Proteome of a human mesenchymal stromal cell and THP-1 monocyte 3D bone microtissue in gelatine microcapsules, day 21 (rows 1–478 of 3347)

Human bone marrow mesenchymal stromal cells and THP-1 monocytes were co-cultured at a 3:1 ratio inside liquefied gelatine microcapsules, where they self-organize into a bone-like microtissue without added differentiation factors. After 21 days, whole capsules were homogenized and lysed in RIPA buffer, so the sample contains the cells together with the matrix they deposited. Stromal cells are the bone-forming lineage in this model, while the monocytes can give rise to osteoclasts.

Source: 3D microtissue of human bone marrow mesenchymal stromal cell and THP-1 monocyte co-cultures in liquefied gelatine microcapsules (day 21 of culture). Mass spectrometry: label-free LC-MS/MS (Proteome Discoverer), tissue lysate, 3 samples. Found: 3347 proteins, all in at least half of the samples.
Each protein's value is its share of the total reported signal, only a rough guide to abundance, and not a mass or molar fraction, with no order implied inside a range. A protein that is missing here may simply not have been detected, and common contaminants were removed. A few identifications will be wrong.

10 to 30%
COL1A1 [P02452]
COL1A2 [P08123]

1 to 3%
ACTG1 [P63261]
ANXA2 [P07355]
CAP1 [Q01518]
FN1 [P02751]
H2AX [P16104]
H2BC12L [P57053]
H4C1 [P62805]
MYH9 [P35579]

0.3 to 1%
ANPEP [P15144]
ANXA5 [P08758]
ANXA6 [P08133]
CALR [P27797]
COL3A1 [P02461]
CTSG [P08311]
EEF1A1 [P68104]
ENO1 [P06733]
GAPDH [P04406]
H1-4 [P10412]
H3-3A [P84243]
HSP90AB1 [P08238]
HSP90B1 [P14625]
HSPA8 [P11142]
LDHA [P00338]
LMNA [P02545]
MSN [P26038]
P4HB [P07237]
PDIA3 [P30101]
PKM [P14618]
PPIB [P23284]
THBS1 [P07996]
VIM [P08670]

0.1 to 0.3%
ACTC1 [P68032]
ACTN1 [P12814]
ALDOA [P04075]
ANXA1 [P04083]
ATP1A1 [P05023]
ATP5F1A [P25705]
BCAP31 [P51572]
CALD1 [Q05682]
CANX [P27824]
CCN1 [O00622]
CCN2 [P29279]
CD44 [P16070]
CD59 [P13987]
CD63 [P08962]
CES1 [P23141]
CKAP4 [Q07065]
COL12A1 [Q99715]
COL2A1 [P02458]
COL6A3 [P12111]
CTSD [P07339]
DCN [P07585]
EDIL3 [O43854]
EEF2 [P13639]
FLNA [P21333]
GREM1 [O60565]
GSN [P06396]
H2BC20P [Q6DN03]
HMGB1 [P09429]
HSP90AA1 [P07900]
HSPA5 [P11021]
HSPD1 [P10809]
HSPG2 [P98160]
ITGB1 [P05556]
LAMP1 [P11279]
MMP2 [P08253]
MVP [Q14764]
MYOF [Q9NZM1]
PDIA4 [P13667]
PGD [P52209]
PGK1 [P00558]
RPN1 [P04843]
RPS27A [P62979]
SERPINE2 [P07093]
SLC3A2 [P08195]
TFPI2 [P48307]
TKT [P29401]
TLN1 [Q9Y490]
TNC [P24821]
TPM4 [P67936]
TUBA1A [Q71U36]
TUBB [P07437]
VCL [P18206]
VDAC1 [P21796]
VDAC2 [P45880]

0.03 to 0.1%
ACLY [P53396]
ACTN4 [O43707]
ACTR2 [P61160]
ACTR3 [P61158]
AHNAK [Q09666]
AHSA1 [O95433]
AKAP13 [Q12802]
AKR1B1 [P15121]
ALCAM [Q13740]
ANXA4 [P09525]
APMAP [Q9HDC9]
APOE [P02649]
ARPC1B [O15143]
ARPC2 [O15144]
ATP5F1B [P06576]
ATP6V1A [P38606]
ATP6V1B2 [P21281]
BGN [P21810]
BSG [P35613]
C4A [ENSEMBL:ENSBTAP00000007350]
CA2 [P00918]
CAPG [P40121]
CAPZB [P47756]
CAT [P04040]
CAV1 [Q03135]
CCDC80 [Q76M96]
CCT3 [P49368]
CCT6A [P40227]
CCT7 [Q99832]
CCT8 [P50990]
CD151 [P48509]
CFL1 [P23528]
CHI3L1 [P36222]
CLSTN1 [O94985]
CLTC [Q00610]
COL5A2 [P05997]
COL6A1 [P12109]
CORO1A [P31146]
CSRP1 [P21291]
CTSB [P07858]
CYB5R3 [P00387]
DDOST [P39656]
DNAJB11 [Q9UBS4]
DPP4 [P27487]
DPYSL2 [Q16555]
DYNC1H1 [Q14204]
ECH1 [Q13011]
EEF1G [P26641]
EIF4A1 [P60842]
(Bos taurus) 54 kDa protein (ENSEMBL:ENSBTAP00000018229)
EPHX1 [P07099]
EPRS1 [P07814]
EZR [P15311]
FABP5 [Q01469]
FAP [Q12884]
FASN [P49327]
FBLN1 [ENSEMBL:ENSBTAP00000016046]
FBN1 [P35555]
FLNB [O75369]
FLNC [Q14315]
FSCN1 [Q16658]
FTH1 [P02794]
G6PD [P11413]
GANAB [Q14697]
GARS1 [P41250]
GAS6 [Q14393]
GDI2 [P50395]
GLG1 [Q92896]
GLUD1 [P00367]
GOT2 [P00505]
GPI [P06744]
GPNMB [Q14956]
H1-0 [P07305]
H1-5 [P16401]
HADHA [P40939]
HDLBP [Q00341]
HK1 [P19367]
HMGB2 [P26583]
HNRNPA1 [P09651]
HNRNPA2B1 [P22626]
HSD17B4 [P51659]
HSPA1B [P0DMV9]
HSPA4 [P34932]
HSPA9 [P38646]
HTRA1 [Q92743]
HYOU1 [Q9Y4L1]
IDH2 [P48735]
IGF2R [P11717]
IQGAP1 [P46940]
ITGA5 [P08648]
ITGAV [P06756]
ITGB2 [P05107]
ITGB5 [P18084]
LACTB2 [Q53H82]
LAMA4 [Q16363]
LAMB1 [P07942]
LAMC1 [P11047]
LAMP2 [P13473]
LDHB [P07195]
LMAN2 [Q12907]
LMF2 [Q9BU23]
LRP1 [Q07954]
LTA4H [P09960]
MACROH2A1 [O75367]
MARCKS [P29966]
MDH1 [P40925]
MDH2 [P40926]
MFGE8 [Q08431]
MRC2 [Q9UBG0]
MYO1F [O00160]
NACA [E9PAV3]
NCL [P19338]
NPM1 [P06748]
NQO1 [P15559]
NSF [P46459]
NT5E [P21589]
PA2G4 [Q9UQ80]
PDCD6IP [Q8WUM4]
PFN1 [P07737]
PHB2 [Q99623]
PLEC [Q15149]
POSTN [Q15063]
PPIA [P62937]
PPID [Q08752]
PSMA7 [O14818]
PTPRC [P08575]
RAB1A [P62820]
RAN [P62826]
RPL10A [P62906]
RPL22 [P35268]
RPL26 [P61254]
RPL4 [P36578]
RPL5 [P46777]
RPN2 [P04844]
RPS13 [P62277]
RPS16 [P62249]
RPS18 [P62269]
RPS25 [P62851]
RPS3A [P61247]
RPS4X [P62701]
RPS7 [P62081]
RRBP1 [Q9P2E9]
RTN4 [Q9NQC3]
S100A6 [P06703]
SCARB2 [Q14108]
SERPINH1 [P50454]
SLC25A3 [Q00325]
SLC25A6 [P12236]
SLC33A1 [O00400]
SND1 [Q7KZF4]
SPTAN1 [Q13813]
SPTBN1 [Q01082]
SQOR [Q9Y6N5]
STIP1 [P31948]
STT3A [P46977]
TAGLN [Q01995]
TALDO1 [P37837]
TCP1 [P17987]
TGFBI [Q15582]
THY1 [P04216]
TIMP3 [P35625]
TMED10 [P49755]
TMED2 [Q15363]
TMED9 [Q9BVK6]
TMEM63A [O94886]
TPM1 [P09493]
TTC38 [Q5R3I4]
UBA1 [P22314]
UGGT1 [Q9NYU2]
UGP2 [Q16851]
VCAN [P13611]
VCP [P55072]
WDR1 [O75083]
XRCC5 [P13010]
YWHAG [P61981]
ZMPSTE24 [O75844]

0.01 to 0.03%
AARS1 [P49588]
ACADVL [P49748]
ACO2 [Q99798]
ADH5 [P11766]
AGRN [O00468]
AHCY [P23526]
AKR1C1 [Q04828]
ANXA7 [P20073]
AP2B1 [P63010]
APEX1 [P27695]
ARHGDIB [P52566]
ARL6IP5 [O75915]
ASAH1 [Q13510]
ASPH [Q12797]
ATIC [P31939]
ATP1B3 [P54709]
ATP2A2 [P16615]
ATP2B4 [P23634]
ATP5PB [P24539]
BASP1 [P80723]
BST1 [Q10588]
C3 [P01024]
CACNA2D1 [P54289]
CALU [O43852]
CAPN2 [P17655]
CAPZA1 [P52907]
CCT2 [P78371]
CCT4 [P50991]
CCT5 [P48643]
CD37 [P11049]
CD47 [Q08722]
CD81 [P60033]
CKB [P12277]
CLIC1 [O00299]
COL5A1 [P20908]
COL6A2 [P12110]
COPA [P53621]
CORO1C [Q9ULV4]
COTL1 [Q14019]
CTHRC1 [Q96CG8]
CTSZ [Q9UBR2]
DARS1 [P14868]
DDX39B [Q13838]
DHX9 [Q08211]
DLD [P09622]
DPP7 [Q9UHL4]
EEA1 [Q15075]
EIF2S2 [P20042]
ELANE [P08246]
ENG [P17813]
(Bos taurus) 47 kDa protein (ENSEMBL:ENSBTAP00000024462)
ERLIN2 [O94905]
ESYT1 [Q9BSJ8]
F10 [P00742]
FH [P07954]
FTL [P02792]
GBA1 [P04062]
GNAI2 [P04899]
GNB1 [P62873]
GNB2 [P62879]
GNS [P15586]
GPD2 [P43304]
GSR [P00390]
H2AC21 [Q8IUE6]
H3-7 [Q5TEC6]
HADHB [P55084]
HEXB [P07686]
HLA-A [P04439]
HM13 [Q8TCT9]
HMGA1 [P17096]
HNRNPA3 [P51991]
HNRNPC [P07910]
HNRNPL [P14866]
HNRNPM [P52272]
HNRNPU [Q00839]
HSPB1 [P04792]
IDH1 [O75874]
IGFBP3 [P17936]
IGFBP7 [Q16270]
IKBIP [Q70UQ0]
ILF3 [Q12906]
ITGA2 [P17301]
KIF5B [P33176]
LCP1 [P13796]
LGALS1 [P09382]
LGALS3BP [Q08380]
LMAN1 [P49257]
LMNB1 [P20700]
LOXL2 [Q9Y4K0]
LRRC59 [Q96AG4]
LYZ [P61626]
MAP1B [P46821]
MAP4 [P27816]
MAPK3 [P27361]
MDK [P21741]
MLEC [Q14165]
MME [P08473]
MOSPD2 [Q8NHP6]
MTDH [Q86UE4]
MYH10 [P35580]
MYL6 [P60660]
NAMPT [P43490]
NARS1 [O43776]
NCSTN [Q92542]
NME2 [P22392]
NNT [Q13423]
NOMO2 [Q5JPE7]
NPEPPS [P55786]
NPTN [Q9Y639]
NUCKS1 [Q9H1E3]
OLA1 [Q9NTK5]
P3H1 [Q32P28]
P4HA1 [P13674]
PABPC1 [P11940]
PAICS [P22234]
PARP1 [P09874]
PARP4 [Q9UKK3]
PCYOX1 [Q9UHG3]
PDIA5 [Q14554]
PDIA6 [Q15084]
PECAM1 [P16284]
PFKL [P17858]
PFKP [Q01813]
PGAM1 [P18669]
PGM1 [P36871]
PHB1 [P35232]
PLOD1 [Q02809]
PLOD2 [O00469]
PLOD3 [O60568]
PRDX1 [Q06830]
PRDX2 [P32119]
PRDX4 [Q13162]
PRKDC [P78527]
PSMA2 [P25787]
PSMA4 [P25789]
PSMA6 [P60900]
PSMB1 [P20618]
PSMB4 [P28070]
PSMD1 [Q99460]
PSMD2 [Q13200]
PTX3 [P26022]
PYGL [P06737]
RAB10 [P61026]
RAB14 [P61106]
RAB5C [P51148]
RAB7A [P51149]
RAC1 [P63000]
RACK1 [P63244]
RAD50 [Q92878]
RAP1B [P61224]
RDX [P35241]
REEP5 [Q00765]
(Bos taurus) similar to endopin 2B (REFSEQ:XP_001252647)
RHOA [P61586]
RNH1 [P13489]
RPL13 [P26373]
RPL18 [Q07020]
RPL23A [P62750]
RPL27 [P61353]
RPL3 [P39023]
RPL30 [P62888]
RPL31 [P62899]
RPL35 [P42766]
RPL6 [Q02878]
RPL7 [P18124]
RPL7A [P62424]
RPLP0 [P05388]
RPS11 [P62280]
RPS14 [P62263]
RPS15A [P62244]
RPS17 [P08708]
RPS19 [P39019]
RPS2 [P15880]
RPS3 [P23396]
RPS8 [P62241]
RPS9 [P46781]
SARS1 [P49591]
SCUBE3 [Q8IX30]
SDCBP [O00560]
SEC61A1 [P61619]
SEPTIN7 [Q16181]
SLC16A3 [O15427]
SLC2A1 [P11166]
SLC2A5 [P22732]
SOD2 [P04179]
SRP14 [P37108]
SRPX [P78539]
SSB [P05455]
STAT1 [P42224]
STOM [P27105]
SUB1 [P53999]
SYPL1 [Q16563]
TARDBP [Q13148]
TARS1 [P26639]
TGM2 [P21980]
THBS2 [P35442]
TM9SF3 [Q9HD45]
TMED7 [Q9Y3B3]
TMEM109 [Q9BVC6]
TMEM43 [Q9BTV4]
TOP1 [P11387]
TPI1 [P60174]
TUBG1 [P23258]
TUFM [P49411]
TXNRD1 [Q16881]
UGDH [O60701]
UQCRC1 [P31930]
UQCRC2 [P22695]
UQCRFS1 [P47985]
USP24 [Q9UPU5]
VARS1 [P26640]
VAT1 [Q99536]
VDAC3 [Q9Y277]
XRCC6 [P12956]
YBX1 [P67809]

Type I collagen dominates, with fibronectin, type III and XII collagens and perlecan (HSPG2) marking a deposited extracellular matrix, and ER chaperones involved in collagen folding such as PPIB, P4HB, HSP90B1 and calreticulin are prominent. Myeloid proteins such as cathepsin G reflect the THP-1 component. Because the capsules are made of gelatine, which is denatured collagen, part of the collagen signal may come from the capsule itself.